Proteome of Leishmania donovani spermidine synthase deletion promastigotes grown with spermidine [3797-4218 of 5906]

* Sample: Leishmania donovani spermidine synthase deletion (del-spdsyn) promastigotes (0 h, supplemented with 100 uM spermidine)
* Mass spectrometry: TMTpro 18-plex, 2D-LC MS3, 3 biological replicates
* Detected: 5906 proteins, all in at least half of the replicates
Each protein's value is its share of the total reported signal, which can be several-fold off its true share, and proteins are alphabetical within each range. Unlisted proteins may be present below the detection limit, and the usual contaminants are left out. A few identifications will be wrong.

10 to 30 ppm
Uncharacterized protein (LDBPK_010410) [E9B7A5]; Long chain fatty acid CoA ligase, putative (LDBPK_010550) [E9B7B9]; Uncharacterized protein (LDBPK_010570) [E9B7C1]; Uncharacterized protein (LDBPK_010740) [E9B7D8]; Uncharacterized protein (LDBPK_020050) [E9B7F2]; U1-type domain-containing protein (LDBPK_020110) [E9B7F8]; Uncharacterized protein (LDBPK_021560) [E9BG19]; Uncharacterized protein (LDBPK_030060) [E9B7M4]; DNA primase large subunit (LDBPK_030080) [E9B7M6]; Uncharacterized protein (LDBPK_030320) [E9B7Q0]; MFS transporter, putative (LDBPK_030390) [E9B7Q7]; Ankyrin repeats (3 copies) family protein (LDBPK_030460) [E9B7R4]; Uncharacterized protein (LDBPK_030490) [E9B7R7]; Uncharacterized protein (LDBPK_030650) [E9B7T3]; Anaphase promoting complex, subunit 10-like protein (LDBPK_040380) [E9B804].
C-type lectin domain-containing protein (LDBPK_040410) [E9B807]; Uncharacterized protein (LDBPK_040520) [E9B817]; Peptide deformylase (LDBPK_040820) [E9B847]; Uncharacterized protein (LDBPK_040900) [E9B855]; Leucine Rich repeat, putative (LDBPK_041220) [E9B887]; Protein kinase, putative (LDBPK_050550) [E9B8E5]; Uncharacterized protein (LDBPK_050570) [E9B8E7]; Kinesin, putative (LDBPK_050630) [E9B8F3]; Uncharacterized protein (LDBPK_051180) [E9B8K8]; Uncharacterized protein (LDBPK_060190) [E9B8N0]; Oligopeptidase B-like protein (LDBPK_060340) [E9B8P5]; Uncharacterized protein (LDBPK_060830) [E9B8U3]; Uncharacterized protein (LDBPK_060840) [E9B8U4]; DUF3883 domain-containing protein (LDBPK_061000) [E9B8W0]; Uncharacterized protein (LDBPK_061150) [E9B8X5].
BRCT domain-containing protein (LDBPK_061180) [E9B8X8]; RAVE complex protein Rav1 C-terminal domain-containing protein (LDBPK_070090) [E9B905]; SIN1_PH domain-containing protein (LDBPK_070200) [E9B916]; Hypothetical_protein_conserved (LDBPK_070400) [E9B935]; WW domain-containing protein (LDBPK_070540) [E9B948]; Uncharacterized protein (LDBPK_070670) [E9B960]; 6-phosphofructo-2-kinase-like protein (LDBPK_070870) [E9B978]; Membrane-associated protein (LDBPK_070950) [E9B986]; Uncharacterized protein (LDBPK_080110) [E9B9N1]; Uncharacterized protein (LDBPK_080380) [E9B9E3]; Uncharacterized protein (LDBPK_080390) [E9B9E4]; Uncharacterized protein (LDBPK_080640) [E9B9G9]; J domain-containing protein (LDBPK_080660) [E9B9H1]; Uncharacterized protein (LDBPK_080860) [E9B9I8]; MIX domain-containing protein (LDBPK_081110) [E9B9L1].
Histone deacetylase, putative (LDBPK_081300) [E9B9M0]; Uncharacterized protein (LDBPK_090750) [E9B9W2]; Uncharacterized protein (LDBPK_090780) [E9B9W5]; DEAD/DEAH box helicase-like protein (LDBPK_090880) [E9B9X5]; Uncharacterized protein (LDBPK_091340) [E9BA19]; Uncharacterized protein (LDBPK_100230) [E9BA71]; Exonuclease domain-containing protein (LDBPK_100290) [E9BA77]; Uncharacterized protein (LDBPK_100350) [E9BA83]; HEAT repeat family protein (LDBPK_100740) [E9BAB9]; Hypothetical_protein_conserved (LDBPK_100870) [E9BAD2]; Hypothetical_protein_conserved (LDBPK_101210) [E9BAG5]; Phosphate transporter (LDBPK_101440) [E9BAI6]; Protein kinase, putative (LDBPK_110110) [E9BAJ9]; NGG1 interacting factor 3-like protein (LDBPK_110130) [E9BAK1]; PUA domain-containing protein (LDBPK_110180) [E9BAK6].
Uncharacterized protein (LDBPK_110430) [E9BAN1]; CCHC-type domain-containing protein (LDBPK_110610) [E9BAP9]; Uncharacterized protein (LDBPK_110750) [E9BAR3]; Uncharacterized protein (LDBPK_110940) [E9BAT2]; Organic solute transporter Ostalpha family protein (LDBPK_111190) [E9BAV7]; PITH domain-containing protein (LDBPK_120020) [E9BAX5]; Uncharacterized protein (LDBPK_120120) [E9BAY7]; Ubiquitin hydrolase, putative (LDBPK_120170) [E9BAZ4]; Helicase C-terminal domain-containing protein (LDBPK_120260) [E9BB01]; PUM-HD domain-containing protein (LDBPK_120330) [E9BB13]; Uncharacterized protein (LDBPK_120370) [E9BB17]; Tetratricopeptide repeat family protein (LDBPK_120520) [E9BB32]; Integral membrane bound transporter domain-containing protein (LDBPK_120530) [E9BB33]; Uncharacterized protein (LDBPK_120550) [E9BB35]; Tetratricopeptide repeat/TPR repeat, putative (LDBPK_120560) [E9BB36].
VTT domain-containing protein (LDBPK_120810) [E9BB63]; Uncharacterized protein (LDBPK_130140) [E9BB89]; FYVE-type domain-containing protein (LDBPK_130200) [E9BB95]; Long-chain-fatty acid-CoA ligase protein, putative (LDBPK_130300) [E9BBA5]; Phospholipid-transporting ATPase (LDBPK_131590) [E9BBN1]; Uncharacterized protein (LDBPK_140100) [E9BBP5]; J domain-containing protein (LDBPK_140110) [E9BBP6]; NAD-dependent epimerase/dehydratase domain-containing protein (LDBPK_140290) [E9BBR4]; Uncharacterized protein (LDBPK_140300) [E9BBR5]; Uncharacterized protein (LDBPK_140420) [E9BBS7]; mRNA 5'-phosphatase (LDBPK_140440) [E9BBS9]; Ion_trans_2 domain-containing protein (LDBPK_140540) [E9BBT9]; Elongation of fatty acids protein (LDBPK_140650) [E9BBV0]; Guanine nucleotide-binding protein-like protein (LDBPK_140820) [E9BBW5]; Protein phosphatase 2C-like protein (LDBPK_140960) [E9BBX8].
WD domain, G-beta repeat family protein (LDBPK_141200) [E9BC02]; GOLD domain-containing protein (LDBPK_141480) [E9BC30]; Uncharacterized protein (LDBPK_141520) [E9BC34]; Uncharacterized protein (LDBPK_150690) [E9BCB0]; Protein phosphatase 2A regulatory subunit, putative (LDBPK_150980) [E9BCD8]; Calmodulin-like protein (LDBPK_150990) [E9BCD9]; Sulfhydryl oxidase (LDBPK_151020) [E9BCE1]; Dihydroorotase, putative (LDBPK_160580) [E9BCR1]; Peptidyl-prolyl cis-trans isomerase (LDBPK_160640) [E9BCR7]; Fe-S_biosyn domain-containing protein (LDBPK_160830) [E9BCT6]; Snf7, putative (LDBPK_160940) [E9BCU7]; CULLIN_2 domain-containing protein (LDBPK_161270) [E9BCY1]; Uncharacterized protein (LDBPK_161290) [E9BCY3]; Uncharacterized protein (LDBPK_161320) [E9BCY6]; Kinesin, putative (LDBPK_161570) [E9BD08].
Uncharacterized protein (LDBPK_161660) [E9BD17]; Receptor-type adenylate cyclase b (LDBPK_170150) [E9BD39]; Uncharacterized protein (LDBPK_170480) [E9BD69]; Uncharacterized protein (LDBPK_170490) [E9BD70]; Mic1 domain-containing protein (LDBPK_170500) [E9BD71]; Protein kinase, putative (LDBPK_170550) [E9BD76]; META domain-containing protein (LDBPK_170990) [E9BDC0]; Uncharacterized protein (LDBPK_171090) [E9BDD0]; Uncharacterized protein (LDBPK_171300) [E9BDF2]; Uncharacterized protein (LDBPK_171540) [E9BDH6]; 3Beta_HSD domain-containing protein (LDBPK_180080) [E9BDI9]; Hypothetical_protein_conserved (LDBPK_180380) [E9BDL9]; Uncharacterized protein (LDBPK_180870) [E9BDR7]; Uncharacterized protein (LDBPK_190260) [E9BE22]; Uncharacterized protein (LDBPK_200050) [E9BEY1].
Uncharacterized protein (LDBPK_200200) [E9BEG7]; Sugar (And other) transporter/Major Facilitator Superfamily, putative (LDBPK_200400) [E9BEI7]; Gamma-glutamylcyclotransferase (LDBPK_200510) [E9BEJ8]; RNA polymerase subunit, putative (LDBPK_200560) [E9BEK3]; Raptor_N domain-containing protein (LDBPK_201280) [E9BES7]; RNA ligase (ATP) (LDBPK_201700) [E9BEW8]; Uncharacterized protein (LDBPK_201710) [E9BEW9]; Uncharacterized protein (LDBPK_210070) [E9BEZ2]; Uncharacterized protein (LDBPK_210140) [E9BEZ9]; RTR1-type domain-containing protein (LDBPK_210430) [E9BF28]; CID domain-containing protein (LDBPK_210640) [E9BF49]; Uncharacterized protein (LDBPK_210750) [E9BF60]; Uncharacterized protein (LDBPK_210780) [E9BF63]; Uncharacterized protein (LDBPK_210950) [E9BF81]; Protein kinase domain-containing protein (LDBPK_211000) [E9BF86].
Uncharacterized protein (LDBPK_211010) [E9BF87]; Aspartyl-tRNA synthetase (LDBPK_211120) [E9BF98]; PDCD2_C domain-containing protein (LDBPK_211190) [E9BFA5]; Epsilon tubulin, putative (LDBPK_211250) [E9BFB1]; Uncharacterized protein (LDBPK_211360) [E9BFC2]; Uncharacterized protein (LDBPK_211570) [E9BFE3]; Uncharacterized protein (LDBPK_211800) [E9BFG6]; Peroxisomal membrane protein PEX14 (LDBPK_212210) [E9BFK6]; Uncharacterized protein (LDBPK_220006) [E9BFL3]; Pre-mRNA-splicing factor 18 (LDBPK_220740) [E9BFU1]; Galactose oxidase, central domain family protein (LDBPK_220850) [E9BFV2]; Flagellar attachment zone protein 1 conserved domain-containing protein (LDBPK_221160) [E9BFY1]; Palmitoyltransferase (LDBPK_221200) [E9BFY5]; Uncharacterized protein (LDBPK_221320) [E9BFZ7]; Uncharacterized protein (LDBPK_221510) [E9BG16].
Uncharacterized protein (LDBPK_230010) [E9BG21]; Tryptophanyl-tRNA synthetase (LDBPK_230340) [E9BG54]; Uncharacterized protein (LDBPK_230370) [E9BG57]; Uncharacterized protein (LDBPK_230550) [E9BG75]; SET domain-containing protein (LDBPK_230560) [E9BG76]; SET domain-containing protein (LDBPK_230960) [E9BGB5]; Uncharacterized protein (LDBPK_231130) [E9BGD1]; Uncharacterized protein (LDBPK_231250) [E9BGD9]; Uncharacterized protein (LDBPK_231310) [E9BGE5]; Uncharacterized protein (LDBPK_231540) [E9BGG8]; Lathosterol oxidase-like protein (LDBPK_231560) [E9BGH0]; Uncharacterized protein (LDBPK_231740) [E9BGI8]; Csl4p homologue, putative (LDBPK_231820) [E9BGJ6]; Neutral sphingomyelinase activation associated factor-like protein (LDBPK_231970) [E9BGL1]; Phosducin domain-containing protein (LDBPK_240160) [E9BGM8].
WD repeat protein (LDBPK_240230) [E9BGN5]; Uncharacterized protein (LDBPK_240300) [E9BGP2]; Ppg3-related protein-like protein (LDBPK_240380) [E9BGQ0]; Protein phosphatase 1 regulatory subunit 22 (LDBPK_240500) [E9BGR2]; Ubiquitin carboxyl-terminal hydrolase (LDBPK_240630) [E9BGS5]; Hypothetical_protein_conserved (LDBPK_240940) [E9BGV7]; Anaphase-promoting complex subunit 4 WD40 domain-containing protein (LDBPK_240950) [E9BGV8]; DNAJ domain protein, putative (LDBPK_241100) [E9BGX3]; EF-hand domain-containing protein (LDBPK_241170) [E9BGY0]; Uncharacterized protein (LDBPK_241270) [E9BGZ0]; Peptidyl-prolyl cis-trans isomerase-like protein (LDBPK_241350) [E9BGZ8]; Translation initiation factor IF-2, putative (LDBPK_241380) [E9BH01]; Uncharacterized protein (LDBPK_241720) [E9BH34]; SPRY domain-containing protein (LDBPK_241940) [E9BH56]; Vacuolar protein sorting-associated protein 54 N-terminal domain-containing protein (LDBPK_242260) [E9BH88].
Beta galactofuranosyl transferase (LDBPK_250010) [E9BHA5]; Uncharacterized protein (LDBPK_250110) [E9BHB5]; Uncharacterized protein (LDBPK_250310) [E9BHD5]; DNA repair protein, putative (LDBPK_250770) [E9BHI1]; Modification methylase-like protein (LDBPK_251230) [E9BHM7]; Uncharacterized protein (LDBPK_251280) [E9BHN2]; DNA-directed RNA polymerase ii (LDBPK_251350) [E9BHN9]; Exonuclease domain-containing protein (LDBPK_251480) [E9BHQ2]; Protein kinase, putative (LDBPK_251580) [E9BHR2]; Uncharacterized protein (LDBPK_251770) [E9BHT1]; Glycosome import protein (LDBPK_252330) [E9BHY7]; RING-type domain-containing protein (LDBPK_252400) [E9BHZ4]; Adenylate kinase, putative (LDBPK_252480) [E9BI02]; Methylmalonyl-coa epimerase-like protein (LDBPK_260030) [E9BI15]; Uncharacterized protein (LDBPK_260070) [E9BI19].
Uncharacterized protein (LDBPK_260110) [E9BI24]; Protein kinase, putative (LDBPK_260950) [E9BIA7]; Uncharacterized protein (LDBPK_261300) [E9BIE2]; DNA ligase k alpha, putative (LDBPK_261320) [E9BIE4]; Phosphatidate cytidylyltransferase (LDBPK_261600) [E9BIH2]; Leucine Rich repeat family protein (LDBPK_261880) [E9BIJ9]; Uncharacterized protein (LDBPK_261900) [E9BIK1]; Uncharacterized protein (LDBPK_262010) [E9BIL2]; Flagellar attachment zone protein 1 conserved domain-containing protein (LDBPK_262170) [E9BIM8]; Uncharacterized protein (LDBPK_262180) [E9BIM9]; Uncharacterized protein (LDBPK_262330) [E9BIP4]; Protein kinase, putative (LDBPK_270100) [E9BIU5]; C3H1-type domain-containing protein (LDBPK_270150) [E9BIV0]; C3H1-type domain-containing protein (LDBPK_270200) [E9BIV5]; Uncharacterized protein (LDBPK_270810) [E9BJ15].
Retinoic acid induced 16-like family protein (LDBPK_271040) [E9BJ38]; JmjC domain-containing protein (LDBPK_271240) [E9BJ56]; Ethanolamine kinase, putative (LDBPK_271330) [E9BJ65]; DNA-directed RNA polymerase II-like protein (LDBPK_271450) [E9BJ77]; Hereditary spastic paraplegia protein strumpellin family protein (LDBPK_271560) [E9BJ88]; Protein kinase-like protein (LDBPK_271700) [E9BJA0]; Endo/exonuclease Mre11, putative (LDBPK_271790) [E9BJA9]; MSP domain-containing protein (LDBPK_272040) [E9BJD4]; Uncharacterized protein (LDBPK_272320) [E9BJG2]; Protein kinase, putative (LDBPK_272420) [E9BJH2]; Uncharacterized protein (LDBPK_280380) [E9BK77]; Uncharacterized protein (LDBPK_280530) [E9BK91]; Protein kinase, putative (LDBPK_280660) [E9BKA4]; BTB domain-containing protein (LDBPK_280740) [E9BKB2]; Calmodulin-like protein (LDBPK_280860) [E9BKC4].
Uncharacterized protein (LDBPK_280880) [E9BKC6]; Uncharacterized protein (LDBPK_280970) [E9BKD5]; Haloacid dehalogenase-like hydrolase family protein (LDBPK_281450) [E9BJL6]; Uncharacterized protein (LDBPK_281500) [E9BJM1]; Uncharacterized protein (LDBPK_281560) [E9BJM7]; NADH dehydrogenase [ubiquinone] 1 alpha subcomplex subunit 13 (LDBPK_282170) [E9BJT8]; DNA-directed RNA polymerase-like protein (LDBPK_282200) [E9BJU1]; WW domain-containing protein (LDBPK_282560) [E9BJX6]; IQ calmodulin-binding motif family protein (LDBPK_282810) [E9BK01]; Uncharacterized protein (LDBPK_283030) [E9BK21]; Uncharacterized protein (LDBPK_283050) [E9BK23]; QA-SNARE protein putative (LDBPK_290070) [E9BKF4]; RanBP2-type domain-containing protein (LDBPK_290190) [E9BKG5]; Uncharacterized protein (LDBPK_290200) [E9BKG6]; FHA domain-containing protein (LDBPK_290310) [E9BKH7].
Uncharacterized protein (LDBPK_290540) [E9BKK0]; Exonuclease domain-containing protein (LDBPK_290580) [E9BKK4]; DNA helicase (LDBPK_290610) [E9BKK7]; Uncharacterized protein (LDBPK_290870) [E9BKN3]; AP complex subunit sigma (LDBPK_291530) [E9BKV1]; Uncharacterized protein (LDBPK_291560) [E9BKV4]; Uncharacterized protein (LDBPK_291640) [E9BKW2]; ATP-binding cassette protein subfamily H, member 2, putative (LDBPK_291780) [E9BKX6]; C2H2-type domain-containing protein (LDBPK_292020) [E9BKZ9]; Uncharacterized protein (LDBPK_292440) [E9BL41]; SP-RING-type domain-containing protein (LDBPK_292630) [E9BL60]; Uncharacterized protein (LDBPK_292750) [E9BL72]; Lysine--tRNA ligase (LDBPK_300130) [E9BLA8]; Uncharacterized protein (LDBPK_300660) [E9BLG0]; Uncharacterized protein (LDBPK_300780) [E9BLH1].
Spindle pole body component (LDBPK_301000) [E9BLJ3]; DNAj-like protein (LDBPK_301090) [E9BLK2]; WW domain-containing protein (LDBPK_301150) [E9BLK8]; Ama1 protein, putative (LDBPK_301470) [E9BLP0]; tRNA pseudouridine synthase (LDBPK_301570) [E9BLQ0]; PH domain-containing protein (LDBPK_301600) [E9BLQ3]; Uncharacterized protein (LDBPK_302010) [E9BLU4]; Translin-associated factor X-interacting protein 1 N-terminal domain-containing protein (LDBPK_302550) [E9BLZ8]; GRAM domain-containing protein (LDBPK_302720) [E9BM15]; Afi1 domain-containing protein (LDBPK_302730) [E9BM16]; Uncharacterized protein (LDBPK_302760) [E9BM19]; Uncharacterized protein (LDBPK_302880) [E9BM31]; CRAL-TRIO domain-containing protein (LDBPK_310330) [E9BMF5]; Amino acid transporter aATP11, putative (LDBPK_310610) [E9BMI4]; Cytochrome b5 heme-binding domain-containing protein (LDBPK_311200) [E9BMP4].
Cytochrome b5 heme-binding domain-containing protein (LDBPK_311210) [E9BMP5]; Uncharacterized protein (LDBPK_311250) [E9BMP9]; CULLIN_2 domain-containing protein (LDBPK_311740) [E9BMU8]; Uncharacterized protein (LDBPK_312930) [E9BN63]; Uncharacterized protein (LDBPK_312970) [E9BN67]; Uncharacterized protein (LDBPK_313040) [E9BN74]; Uncharacterized protein (LDBPK_313270) [E9BN97]; Uncharacterized protein (LDBPK_320060) [E9BNB1]; FCP1 homology domain-containing protein (LDBPK_320100) [E9BNB5]; Protein kinase, putative (LDBPK_320120) [E9BNB7]; Uncharacterized protein (LDBPK_320130) [E9BNB8]; Uncharacterized protein (LDBPK_320170) [E9BNC2]; U2 small nuclear ribonucleoprotein 40K, putative (LDBPK_320180) [E9BNC3]; Uncharacterized protein (LDBPK_320510) [E9BNF5]; Uncharacterized protein (LDBPK_320540) [E9BNF8].
AKAP7_NLS domain-containing protein (LDBPK_320680) [E9BNH2]; Uncharacterized protein (LDBPK_320700) [E9BNH4]; Outer_row_dynein-assembly_protein_7/GeneDB:LmjF.3 2.0730 (LDBPK_320770) [E9BNI1]; RIC1 domain-containing protein (LDBPK_320810) [E9BNI5]; Protein kinase, putative (LDBPK_321080) [E9BNL1]; Uncharacterized protein (LDBPK_321280) [E9BNN1]; Uncharacterized protein (LDBPK_321380) [E9BNP1]; Uncharacterized protein (LDBPK_321540) [E9BNQ7]; Uncharacterized protein (LDBPK_321730) [E9BNS6]; Calpain-like cysteine peptidase, putative (LDBPK_322140) [E9BNW6]; Uncharacterized protein (LDBPK_322240) [E9BNX6]; Uncharacterized protein (LDBPK_322370) [E9BNY8]; Uncharacterized protein (LDBPK_322430) [E9BNZ4]; Uncharacterized protein (LDBPK_322650) [E9BP16]; Uncharacterized protein (LDBPK_322740) [E9BP25].
Superoxide dismutase (LDBPK_322770) [E9BP28]; Uncharacterized protein (LDBPK_323160) [E9BP66]; OBG-type G domain-containing protein (LDBPK_323310) [E9BP81]; Ribosomal RNA-processing protein 43 (LDBPK_323660) [E9BPB6]; PH domain-containing protein (LDBPK_323780) [E9BPC8]; Uncharacterized protein (LDBPK_323850) [E9BPD5]; Uncharacterized protein (LDBPK_323950) [E9BPE5]; Uncharacterized protein (LDBPK_323980) [E9BPE8]; Cysteine protease (LDBPK_324040) [E9BPF4]; Deoxyribodipyrimidine photolyase, putative (LDBPK_330480) [E9BPX7]; Uncharacterized protein (LDBPK_330550) [E9BPY4]; Protein FYV4, mitochondrial (LDBPK_330640) [E9BPZ3]; Dnaj chaperone-like protein (LDBPK_330940) [E9BQ23]; PSP1 C-terminal domain-containing protein (LDBPK_331070) [E9BQ36]; CW-type domain-containing protein (LDBPK_331160) [E9BQ45].
F-box domain-containing protein (LDBPK_331280) [E9BQ59]; Guanine nucleotide-binding protein subunit beta-like protein (LDBPK_331500) [E9BQ81]; GlcNAc-PI synthesis protein (LDBPK_331770) [E9BQA8]; Macrophage migration inhibitory factor-like protein (LDBPK_331840) [E9BQB5]; LisH domain-containing protein (LDBPK_331880) [E9BQB8]; Uncharacterized protein (LDBPK_332150) [E9BQE5]; RING-type domain-containing protein (LDBPK_332380) [E9BPH7]; Uncharacterized protein (LDBPK_332710) [E9BPK9]; GTP-binding protein, putative (LDBPK_332930) [E9BPN1]; Uncharacterized protein (LDBPK_332960) [E9BPN4]; Uncharacterized protein (LDBPK_333090) [E9BPP7]; Uncharacterized protein (LDBPK_333120) [E9BPQ0]; Exportin-1/Importin-beta-like domain-containing protein (LDBPK_333290) [E9BPR6]; EF-hand domain-containing protein (LDBPK_333370) [E9BPS4]; AAA domain-containing protein (LDBPK_340360) [E9BQJ0].
Uncharacterized protein (LDBPK_340420) [E9BQJ6]; Uncharacterized protein (LDBPK_340750) [E9BQM9]; ABC transmembrane type-1 domain-containing protein (LDBPK_341820) [E9BQY1]; Uncharacterized protein (LDBPK_341830) [E9BQY2]; Endo/exonuclease/phosphatase domain-containing protein (LDBPK_341980) [E9BQZ7]; Uncharacterized protein (LDBPK_342070) [E9BR05]; Uncharacterized protein (LDBPK_342080) [E9BR06]; PH-like domain-containing protein (LDBPK_342540) [E9BR52]; ATP/GTP-binding protein-like 5 (LDBPK_342670) [E9BR65]; Serine O-acetyltransferase (LDBPK_342710) [E9BR69]; Uncharacterized protein (LDBPK_342900) [E9BR88]; Uncharacterized protein (LDBPK_342940) [E9BR92]; Uncharacterized protein (LDBPK_343100) [E9BRA8]; Uncharacterized protein (LDBPK_343170) [E9BRB5]; Adenosine kinase (LDBPK_343380) [E9BRD6].
Ribosomal protein L14, putative (LDBPK_343620) [E9BRG0]; Uncharacterized protein (LDBPK_343880) [E9BRI6]; Zinc knuckle family protein (LDBPK_344000) [E9BRJ8]; Serine/threonine-protein phosphatase (LDBPK_344020) [E9BRK0]; Uncharacterized protein (LDBPK_344070) [E9BRK5]; Uncharacterized protein (LDBPK_350090) [E9BRP1]; Uncharacterized protein (LDBPK_350150) [E9BRP7]; Uncharacterized protein (LDBPK_350220) [E9BRQ4]; Endo/exonuclease/phosphatase domain-containing protein (LDBPK_350720) [E9BRU9]; Actin-like protein, putative (LDBPK_350810) [E9BRV7]; Uncharacterized protein (LDBPK_350830) [E9BRV9]; NADH-dependent fumarate reductase-like protein (LDBPK_350850) [E9BRW1]; Cytochrome c domain-containing protein (LDBPK_350880) [E9BRW4]; Uncharacterized protein (LDBPK_351090) [E9BRY5]; Uncharacterized protein (LDBPK_351130) [E9BRY9].
Histone H4 (LDBPK_351320) [E9BS08]; Uncharacterized protein (LDBPK_351520) [E9BS28]; DUF4205 domain-containing protein (LDBPK_352060) [E9BS78]; Uncharacterized protein (LDBPK_352100) [E9BS83]; Uncharacterized protein (LDBPK_352180) [E9BS88]; Uncharacterized protein (LDBPK_352360) [E9BSA6]; Uncharacterized protein (LDBPK_352620) [E9BSD2]; BTB domain-containing protein (LDBPK_352730) [E9BSE3]; CCHC-type domain-containing protein (LDBPK_353100) [E9BSI0]; TP_methylase domain-containing protein (LDBPK_353400) [E9BSL1]; Uncharacterized protein (LDBPK_353550) [E9BSM6]; Uncharacterized protein (LDBPK_353870) [E9BSQ7]; 5'-deoxynucleotidase (LDBPK_354170) [E9BST7]; BBS1 domain-containing protein (LDBPK_354250) [E9BSU5]; Phosphatidylserine decarboxylase (LDBPK_354660) [E9BSY5].
Small nuclear RNA gene activation protein (SNAP) 50, putative (LDBPK_354730) [E9BSZ2]; SPRY domain/HECT-domain (Ubiquitin-transferase) (LDBPK_355080) [E9BT27]; G domain-containing protein (LDBPK_355140) [E9BT33]; Uncharacterized protein (LDBPK_355240) [E9BT43]; SAC3_GANP domain-containing protein (LDBPK_355290) [E9BT48]; Uncharacterized protein (LDBPK_360170) [E9BT77]; DNAJ protein-like protein (LDBPK_360670) [E9BTC6]; KREPA4, putative (LDBPK_360750) [E9BTD4]; Uncharacterized protein (LDBPK_360810) [E9BTE0]; Uncharacterized protein (LDBPK_361070) [E9BTG7]; ELMO domain-containing protein (LDBPK_361600) [E9BTL9]; Universal minicircle sequence binding protein (UMSBP), putative (LDBPK_361720) [E9BTN1]; Uncharacterized protein (LDBPK_361850) [E9BTP4]; Ribosomal_S5_C domain-containing protein (LDBPK_361940) [E9BTQ3]; Uncharacterized protein (LDBPK_361950) [E9BTQ4].
Guanylate kinase-like protein (LDBPK_362390) [E9BTU8]; Uncharacterized protein (LDBPK_362690) [E9BTX8]; Cyclin-e binding protein 1-like protein (LDBPK_362730) [E9BTY2]; Folylpolyglutamate synthetase (LDBPK_362740) [E9BTY3]; Bromo domain-containing protein (LDBPK_363130) [E9BU22]; Exosome complex exonuclease rrp41, putative (LDBPK_363170) [E9BU26]; Tubulin-folding cofactor C (LDBPK_363310) [E9BU40]; Uncharacterized protein (LDBPK_363370) [E9BU46]; Uncharacterized protein (LDBPK_363510) [E9BU60]; Small acidic protein (LDBPK_363640) [E9BU73]; Uncharacterized protein (LDBPK_363660) [E9BU75]; Uncharacterized protein (LDBPK_364200) [E9BUC8]; Golgi SNARE protein-like protein (LDBPK_364220) [E9BUD0]; Uncharacterized protein (LDBPK_364340) [E9BUE2]; HECT domain-containing protein (LDBPK_364580) [E9BUG6].
Uncharacterized protein (LDBPK_364870) [E9BUJ5]; Uncharacterized protein (LDBPK_364900) [E9BUJ8]; Alpha/beta hydrolase family protein (LDBPK_364930) [E9BUK1]; Guanine nucleotide-binding protein subunit beta-like protein (LDBPK_364940) [E9BUK2]; Leucine Rich repeat, putative (LDBPK_365070) [E9BUL5]; 2OG-Fe(II) oxygenase family protein (LDBPK_365180) [E9BUM6]; Protein kinase, putative (LDBPK_365580) [E9BUR5]; UBX domain-containing protein 11 (LDBPK_365680) [E9BUS5]; GOLD domain-containing protein (LDBPK_365810) [E9BUT8]; Uncharacterized protein (LDBPK_366050) [E9BUW2]; Uncharacterized protein (LDBPK_366230) [E9BUY0]; Vps54 domain-containing protein (LDBPK_366470) [E9BV04]; Flagellum transition zone component, putative (LDBPK_366480) [E9BV05]; Carboxypeptidase, putative (LDBPK_366520) [E9BV09]; Uncharacterized protein (LDBPK_366640) [E9BV20].
EF-hand domain-containing protein (LDBPK_367160) [E9BV72]; Cytochrome c oxidase subunit I (LDBPK_367350) [E9BV91].